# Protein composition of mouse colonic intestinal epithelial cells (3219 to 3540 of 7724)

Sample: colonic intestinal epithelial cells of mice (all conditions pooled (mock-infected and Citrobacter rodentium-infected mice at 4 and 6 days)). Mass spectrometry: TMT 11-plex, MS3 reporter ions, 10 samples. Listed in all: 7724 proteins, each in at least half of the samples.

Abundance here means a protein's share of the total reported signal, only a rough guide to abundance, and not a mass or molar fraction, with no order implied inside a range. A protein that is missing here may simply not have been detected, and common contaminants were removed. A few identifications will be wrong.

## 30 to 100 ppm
gene	protein
Abcb6	ATP-binding cassette sub-family B member 6
Abhd12	Lysophosphatidylserine lipase ABHD12
Abhd14b	Putative protein-lysine deacylase ABHD14B
Abhd17b	Alpha/beta hydrolase domain-containing protein 17B
Acnat1	Acyl-coenzyme A amino acid N-acyltransferase 1
Actr10	Actin-related protein 10
Ada	Adenosine deaminase
Adprs	ADP-ribosylhydrolase ARH3
Agfg1	Arf-GAP domain and FG repeat-containing protein 1
Ahcyl1	S-adenosylhomocysteine hydrolase-like protein 1
Akt2	RAC-beta serine/threonine-protein kinase
Aldh7a1	Alpha-aminoadipic semialdehyde dehydrogenase
Aldoc	Fructose-bisphosphate aldolase C
Alg9	Alpha-1,2-mannosyltransferase ALG9
Alox5	Polyunsaturated fatty acid 5-lipoxygenase
Ampd2	AMP deaminase 2
Anks1a	Ankyrin repeat and SAM domain-containing protein 1A
Ap4e1	AP-4 complex subunit epsilon-1
Apob	Apolipoprotein B-100
Apoe	Apolipoprotein E
Aprt	Adenine phosphoribosyltransferase
Armc6	Armadillo repeat-containing protein 6
Arpc1a	Actin-related protein 2/3 complex subunit 1A
Ate1	Arginyl-tRNA--protein transferase 1
Atox1	Copper transport protein ATOX1
Atp5if1	ATPase inhibitor, mitochondrial
Atp6v1e1	V-type proton ATPase subunit E 1
Atpaf2	ATP synthase mitochondrial F1 complex assembly factor 2
Auh	Methylglutaconyl-CoA hydratase, mitochondrial
Bckdhb	2-oxoisovalerate dehydrogenase subunit beta, mitochondrial
Bnip1	Vesicle transport protein SEC20
Bola1	BolA-like protein 1
C5	Complement C5
Cactin	Splicing factor Cactin
Carm1	Histone-arginine methyltransferase CARM1
Casp6	Caspase-6
Cbx1	Chromobox protein homolog 1
Ccdc134	Coiled-coil domain-containing protein 134
Cdk2	Cyclin-dependent kinase 2
Cdk5rap2	CDK5 regulatory subunit-associated protein 2
Ceacam1	Cell adhesion molecule CEACAM1
Celsr1	Cadherin EGF LAG seven-pass G-type receptor 1
Cenpv	Centromere protein V
Cep131	Centrosomal protein of 131 kDa
Cers2	Ceramide synthase 2
Cfi	Complement factor I
Cgref1	Cell growth regulator with EF hand domain protein 1
Chp2	Calcineurin B homologous protein 2
Cip2a	Protein CIP2A
Cldn3	Claudin-3
Cmpk2	UMP-CMP kinase 2, mitochondrial
Cnbp	CCHC-type zinc finger nucleic acid binding protein
Cops7a	COP9 signalosome complex subunit 7a
Cox15	Heme A synthase COX15
Cpsf7	Cleavage and polyadenylation specificity factor subunit 7
Csad	Cysteine sulfinic acid decarboxylase
Cstf1	Cleavage stimulation factor subunit 1
Ctbp2	C-terminal-binding protein 2
Cwf19l2	CWF19-like protein 2
Cyp2d10	Cytochrome P450 2D10
Dbr1	Lariat debranching enzyme
Dcn	Decorin
Dcp1a	mRNA-decapping enzyme 1A
Ddx51	ATP-dependent RNA helicase DDX51
Ddx54	ATP-dependent RNA helicase DDX54
Ddx55	ATP-dependent RNA helicase DDX55
Ddx56	Probable ATP-dependent RNA helicase DDX56
Dennd10	DENN domain-containing protein 10
Deptor	DEP domain-containing mTOR-interacting protein
Dhdds	Dehydrodolichyl diphosphate synthase complex subunit Dhdds
Dlg3	Disks large homolog 3
Dlgap4	Disks large-associated protein 4
Dmd	Dystrophin
Dnajb4	DnaJ homolog subfamily B member 4
Dnajc1	DnaJ homolog subfamily C member 1
Dnajc25	DnaJ homolog subfamily C member 25
Dock8	Dedicator of cytokinesis protein 8
Dop1a	Protein DOP1A
Dus3l	tRNA-dihydrouridine(47) synthase [NAD(P)(+)]-like
Dyrk1a	Dual specificity tyrosine-phosphorylation-regulated kinase 1A
Eci2	Enoyl-CoA delta isomerase 2
Efcab14	EF-hand calcium-binding domain-containing protein 14
Efnb2	Ephrin-B2
Eif4e	Eukaryotic translation initiation factor 4E
Eif4h	Eukaryotic translation initiation factor 4H
Elf3	ETS-related transcription factor Elf-3
Emc4	ER membrane protein complex subunit 4
Eogt	EGF domain-specific O-linked N-acetylglucosamine transferase
Exosc8	Exosome complex component RRP43
Fahd2a	Oxaloacetate tautomerase Fahd2a, mitochondrial
Fam118b	Protein FAM118B
Fam120b	Constitutive coactivator of peroxisome proliferator-activated receptor gamma
Fam83g	Protein FAM83G
Fbln5	Fibulin-5
Fbxl20	F-box/LRR-repeat protein 20
Fen1	Flap endonuclease 1
Fhip2a	FHF complex subunit HOOK interacting protein 2A
Fip1l1	Pre-mRNA 3'-end-processing factor FIP1
Flot1	Flotillin-1
Fnbp4	Formin-binding protein 4
Foxk1	Forkhead box protein K1
Fth1	Ferritin heavy chain
Gng5	Guanine nucleotide-binding protein G(I)/G(S)/G(O) subunit gamma-5
Gnptab	N-acetylglucosamine-1-phosphotransferase subunits alpha/beta
Gorasp2	Golgi reassembly-stacking protein 2
Gprc5a	Retinoic acid-induced protein 3
Grk2	Beta-adrenergic receptor kinase 1
Gsk3a	Glycogen synthase kinase-3 alpha
Gtf2e1	General transcription factor IIE subunit 1
Gtf2ird1	General transcription factor II-I repeat domain-containing protein 1
Gtf3c2	General transcription factor 3C polypeptide 2
H2-Aa	H-2 class II histocompatibility antigen, A-K alpha chain
H2-K1	H-2 class I histocompatibility antigen, K-K alpha chain
H3-5	Histone H3.3C
Hbs1l	HBS1-like protein
Hdhd3	Haloacid dehalogenase-like hydrolase domain-containing protein 3
Heatr3	HEAT repeat-containing protein 3
Heatr5a	HEAT repeat-containing protein 5A
Hint2	Adenosine 5'-monophosphoramidase HINT2
Hmbs	Porphobilinogen deaminase
Hp	Haptoglobin
Hs1bp3	HCLS1-binding protein 3
Hs2st1	Heparan sulfate 2-O-sulfotransferase 1
Igkc	Immunoglobulin kappa constant
Il1rn	Interleukin-1 receptor antagonist protein
Inpp5b	Type II inositol 1,4,5-trisphosphate 5-phosphatase
Ints8	Integrator complex subunit 8
Ireb2	Iron-responsive element-binding protein 2
Irf2	Interferon regulatory factor 2
Isca1	Iron-sulfur cluster assembly 1 homolog, mitochondrial
Iscu	Iron-sulfur cluster assembly enzyme ISCU
Isy1	Pre-mRNA-splicing factor ISY1 homolog
Itpk1	Inositol-tetrakisphosphate 1-kinase
Kif15	Kinesin-like protein KIF15
Kif3b	Kinesin-like protein KIF3B
Kin	DNA/RNA-binding protein KIN17
Klc1	Kinesin light chain 1
Klf4	Krueppel-like factor 4
Klf5	Krueppel-like factor 5
Kpna6	Importin subunit alpha-7
Kri1	Protein KRI1 homolog
Krtcap3	Keratinocyte-associated protein 3
Lancl1	Glutathione S-transferase LANCL1
Las1l	Ribosomal biogenesis protein LAS1L
Lemd2	LEM domain-containing protein 2
Leo1	RNA polymerase-associated protein LEO1
Lgals9	Galectin-9
Lgmn	Legumain
Lrrk1	Leucine-rich repeat serine/threonine-protein kinase 1
Lsp1	Lymphocyte-specific protein 1
Map1b	Microtubule-associated protein 1B
Map2k2	Dual specificity mitogen-activated protein kinase kinase 2
Map2k6	Dual specificity mitogen-activated protein kinase kinase 6
Mapkapk3	MAP kinase-activated protein kinase 3
Marchf5	E3 ubiquitin-protein ligase MARCHF5
Marveld2	MARVEL domain-containing protein 2
Mboat7	Membrane-bound acylglycerophosphatidylinositol O-acyltransferase MBOAT7
Mcfd2	Multiple coagulation factor deficiency protein 2 homolog
Mdp1	Magnesium-dependent phosphatase 1
Mecom	Histone-lysine N-methyltransferase MECOM
Med24	Mediator of RNA polymerase II transcription subunit 24
Mep1b	Meprin A subunit beta
Mepce	7SK snRNA methylphosphate capping enzyme
Mgat4b	Alpha-1,3-mannosyl-glycoprotein 4-beta-N-acetylglucosaminyltransferase B
Mink1	Misshapen-like kinase 1
Mmab	Corrinoid adenosyltransferase MMAB
Mmp9	Matrix metalloproteinase-9
Mob4	MOB-like protein phocein
Mospd2	Motile sperm domain-containing protein 2
Mptx1	Mucosal pentraxin
Mrm3	rRNA methyltransferase 3, mitochondrial
Mrpl13	Large ribosomal subunit protein uL13m
Mrpl20	Large ribosomal subunit protein bL20m
Mrpl46	Large ribosomal subunit protein mL46
Mrpl47	Large ribosomal subunit protein uL29m
Mrpl49	Large ribosomal subunit protein mL49
Mrps21	Small ribosomal subunit protein bS21m
Mthfs	5-formyltetrahydrofolate cyclo-ligase
Mtif3	Translation initiation factor IF-3, mitochondrial
Mtmr9	Myotubularin-related protein 9
Mtnd4	NADH-ubiquinone oxidoreductase chain 4
Muc4	Mucin-4
Myd88	Myeloid differentiation primary response protein MyD88
Myh10	Myosin-10
Myo5a	Unconventional myosin-Va
Myzap	Myocardial zonula adherens protein
Nap1l1	Nucleosome assembly protein 1-like 1
Nbn	Nibrin
Ncapg2	Condensin-2 complex subunit G2
Nck2	Cytoplasmic protein NCK2
Ndufa11	NADH dehydrogenase [ubiquinone] 1 alpha subcomplex subunit 11
Necap2	Adaptin ear-binding coat-associated protein 2
Nle1	Notchless protein homolog 1
Nme3	Nucleoside diphosphate kinase 3
Nop53	Ribosome biogenesis protein NOP53
Noxa1	NADPH oxidase activator 1
Nt5dc3	5'-nucleotidase domain-containing protein 3
Nudt9	ADP-ribose pyrophosphatase, mitochondrial
Nup85	Nuclear pore complex protein Nup85
Ociad1	OCIA domain-containing protein 1
Oplah	5-oxoprolinase
Orc5	Origin recognition complex subunit 5
Pard3	Partitioning defective 3 homolog
Parg	Poly(ADP-ribose) glycohydrolase
Pbdc1	Protein PBDC1
Pcmt1	Protein-L-isoaspartate(D-aspartate) O-methyltransferase
Pdap1	28 kDa heat- and acid-stable phosphoprotein
Pdcd10	Programmed cell death protein 10
Pde9a	High affinity cGMP-specific 3',5'-cyclic phosphodiesterase 9A
Pdlim2	PDZ and LIM domain protein 2
Pdpk1	3-phosphoinositide-dependent protein kinase 1
Pex14	Peroxisomal membrane protein PEX14
Phf14	PHD finger protein 14
Pias4	E3 SUMO-protein ligase PIAS4
Pip4k2c	Phosphatidylinositol 5-phosphate 4-kinase type-2 gamma
Plekha2	Pleckstrin homology domain-containing family A member 2
Pnkp	Bifunctional polynucleotide phosphatase/kinase
Pole	DNA polymerase epsilon catalytic subunit A
Pon1	Serum paraoxonase/arylesterase 1
Ppp1r1b	Protein phosphatase 1 regulatory subunit 1B
Ppp2r5a	Serine/threonine-protein phosphatase 2A 56 kDa regulatory subunit alpha isoform
Prc1	Protein regulator of cytokinesis 1
Prkacb	cAMP-dependent protein kinase catalytic subunit beta
Prps2	Ribose-phosphate pyrophosphokinase 2
Prss2	Anionic trypsin-2
Prune1	Exopolyphosphatase PRUNE1
Psmd9	26S proteasome non-ATPase regulatory subunit 9
Ptk7	Inactive tyrosine-protein kinase 7
Ptpmt1	Phosphatidylglycerophosphatase and protein-tyrosine phosphatase 1
Q3TQI7	Splicing factor C9orf78 homolog
Rabggta	Geranylgeranyl transferase type-2 subunit alpha
Rala	Ras-related protein Ral-A
Ralgapa1	Ral GTPase-activating protein subunit alpha-1
Ranbp3	Ran-binding protein 3
Rbm15b	Putative RNA-binding protein 15B
Rcn1	Reticulocalbin-1
Rcor1	REST corepressor 1
Rdh7	Retinol dehydrogenase 7
Rer1	Protein RER1
Rexo2	Oligoribonuclease, mitochondrial
Rictor	Rapamycin-insensitive companion of mTOR
Rpia	Ribose-5-phosphate isomerase
Rrp1	Ribosomal RNA processing protein 1 homolog A
Rrp7a	Ribosomal RNA-processing protein 7 homolog A
Rrs1	Ribosome biogenesis regulatory protein homolog
Sar1b	Small COPII coat GTPase SAR1B
Sarg	Specifically androgen-regulated gene protein
Sema4b	Semaphorin-4B
Serinc3	Serine incorporator 3
Serpinf2	Alpha-2-antiplasmin
Serping1	Plasma protease C1 inhibitor
Setdb1	Histone-lysine N-methyltransferase SETDB1
Sh3bgrl2	SH3 domain-binding glutamic acid-rich-like protein 2
Sh3gl1	Endophilin-A2
Shoc2	Leucine-rich repeat protein SHOC-2
Skp1	S-phase kinase-associated protein 1
Slc12a6	Solute carrier family 12 member 6
Slc1a4	Neutral amino acid transporter A
Slc31a1	High affinity copper uptake protein 1
Slc35c1	GDP-fucose transporter 1
Smg8	Nonsense-mediated mRNA decay factor SMG8
Smndc1	Survival of motor neuron-related-splicing factor 30
Snrpb2	U2 small nuclear ribonucleoprotein B''
Snrpd1	Small nuclear ribonucleoprotein Sm D1
Snrpg	Small nuclear ribonucleoprotein G
Snrpn	Small nuclear ribonucleoprotein-associated protein N
Sowahb	Ankyrin repeat domain-containing protein SOWAHB
Spag7	Sperm-associated antigen 7
Spcs3	Signal peptidase complex subunit 3
Stard5	StAR-related lipid transfer protein 5
Stat2	Signal transducer and activator of transcription 2
Stk39	STE20/SPS1-related proline-alanine-rich protein kinase
Strn4	Striatin-4
Stx5	Syntaxin-5
Sub1	Activated RNA polymerase II transcriptional coactivator p15
Surf1	Surfeit locus protein 1
Tacc2	Transforming acidic coiled-coil-containing protein 2
Taf6	Transcription initiation factor TFIID subunit 6
Tapbp	Tapasin
Tbc1d13	TBC1 domain family member 13
Tecr	Very-long-chain enoyl-CoA reductase
Thbs1	Thrombospondin-1
Them4	Acyl-coenzyme A thioesterase THEM4
Thnsl2	Threonine synthase-like 2
Timm9	Mitochondrial import inner membrane translocase subunit Tim9
Tiprl	TIP41-like protein
Tmem109	Voltage-gated monoatomic cation channel TMEM109
Tmem131	Transmembrane protein 131
Tmem230	Transmembrane protein 230
Tmem45b	Transmembrane protein 45B
Tns4	Tensin-4
Trappc4	Trafficking protein particle complex subunit 4
Trim26	Tripartite motif-containing protein 26
Trim32	E3 ubiquitin-protein ligase TRIM32
Trmt6	tRNA (adenine(58)-N(1))-methyltransferase non-catalytic subunit TRM6
Tubg1	Tubulin gamma-1 chain
Txndc11	Thioredoxin domain-containing protein 11
Ube2i	SUMO-conjugating enzyme UBC9
Ube4a	Ubiquitin conjugation factor E4 A
Ubqln1	Ubiquilin-1
Unc13b	Protein unc-13 homolog B
Unc13d	Protein unc-13 homolog D
Usp8	Ubiquitin carboxyl-terminal hydrolase 8
Vipas39	Spermatogenesis-defective protein 39 homolog
Vps16	Vacuolar protein sorting-associated protein 16 homolog
Vps29	Vacuolar protein sorting-associated protein 29
Vps8	Vacuolar protein sorting-associated protein 8 homolog
Vsig10	V-set and immunoglobulin domain-containing protein 10
Vtn	Vitronectin
Wasf2	Actin-binding protein WASF2
Washc1	WASH complex subunit 1
Wasl	Actin nucleation-promoting factor WASL
Wdr18	WD repeat-containing protein 18
Yes1	Tyrosine-protein kinase Yes
Ythdc1	YTH domain-containing protein 1
Zc3h13	Zinc finger CCCH domain-containing protein 13
Zdhhc20	Palmitoyltransferase ZDHHC20
Znf207	BUB3-interacting and GLEBS motif-containing protein ZNF207
Znf687	Zinc finger protein 687
Znf830	Zinc finger protein 830
Znrd2	Protein ZNRD2
Zpr1	Zinc finger protein ZPR1